## rps12 (30S ribosomal protein S12) in Haloferax volcanii

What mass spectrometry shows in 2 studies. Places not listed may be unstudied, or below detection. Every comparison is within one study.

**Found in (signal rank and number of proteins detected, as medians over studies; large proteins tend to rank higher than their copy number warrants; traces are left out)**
- cultured cells [#85 of 2200 (1 study)]

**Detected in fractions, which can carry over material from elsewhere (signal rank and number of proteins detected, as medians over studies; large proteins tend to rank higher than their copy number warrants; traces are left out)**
- cultured cells, membranes [#48 of 2200 (1 study)]
- cultured cells, soluble fraction [#120 of 2200 (1 study)]